# Bos taurus TCL1B TCL1 family AKT coactivator B

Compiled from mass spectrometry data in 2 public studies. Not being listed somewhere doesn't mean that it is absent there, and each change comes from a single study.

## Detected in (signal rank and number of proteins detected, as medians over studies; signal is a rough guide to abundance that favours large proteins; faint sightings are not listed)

- 8-12 cell embryo — no. 740 of 1600 (1 study)
- embryo — no. 800 of 1700 (1 study)
- blastocyst — no. 1200 of 2000 (1 study)
- 4-6 cell embryo — no. 1200 of 1600 (1 study)